**MES10 Methylesterase 10, Arabidopsis thaliana**

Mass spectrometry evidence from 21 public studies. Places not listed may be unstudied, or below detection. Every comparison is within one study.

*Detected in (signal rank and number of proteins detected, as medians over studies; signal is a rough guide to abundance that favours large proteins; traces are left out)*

- seed — #1200 of 7800 (1 study)
- dry seed — #910 of 2800 (1 study)
- seedling — #1700 of 5400 (7 studies, 940 to 2600)
- shoot — #2500 of 6000 (3 studies, 1700 to 3400)
- leaf — #1800 of 2700 (4 studies, 680 to 1900)
- rosette — #2100 of 3600 (2 studies, 1000 to 3200)
- leaf epidermis — #2400 of 3700 (1 study)
- whole plant — #4300 of 7700 (2 studies, 2000 to 6600)

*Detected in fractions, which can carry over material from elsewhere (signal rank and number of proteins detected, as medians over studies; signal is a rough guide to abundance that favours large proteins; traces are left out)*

- seed, monosomes — #680 of 6300 (1 study)
- seed, polysomes — #770 of 5300 (1 study)

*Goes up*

- carbon starvation vs control with carbon, in atg5 knockout [Arabidopsis thaliana plants]: 1.6-fold (n=4)
- carbon starvation vs control with carbon, in atg7 knockout [Arabidopsis thaliana plants]: 1.5-fold (n=4)

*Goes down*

- combined high light and chilling stress (72 h) vs control conditions, in Col-0 [rosette leaves of Arabidopsis thaliana Col-0 plants]: 1.8-fold (n=3)
- nitrogen starvation vs control with nitrogen, in atg7 knockout [Arabidopsis thaliana plants]: 1.8-fold (n=4)